CYP2D25 Vitamin D(3) 25-hydroxylase, Sus scrofa

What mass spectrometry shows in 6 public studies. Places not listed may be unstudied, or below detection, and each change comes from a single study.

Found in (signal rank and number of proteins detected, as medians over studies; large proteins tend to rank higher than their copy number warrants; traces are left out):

- liver | no. 49 of 1900 (1 study)
- liver | no. 65 of 1500 (1 study)
- kidney | no. 210 of 3300 (1 study)
- glomerulus | no. 580 of 1400 (1 study)

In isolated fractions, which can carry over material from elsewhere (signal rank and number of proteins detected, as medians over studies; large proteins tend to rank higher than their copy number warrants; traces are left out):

- liver, microsomes | no. 11 of 240 (1 study)
- liver, microsomes | no. 36 of 1600 (1 study)

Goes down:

- liver microsomes of Göttingen minipigs | postnatal day 7 vs adult | 3.1× (n=4)
- liver microsomes of Göttingen minipigs | postnatal day 3 vs adult | 8.3× (n=4)
- liver microsomes of Göttingen minipigs | postnatal day 1 vs adult | 11× (n=4)
- liver microsomes of Göttingen minipigs | gestational day 108 vs adult | 15× (n=4)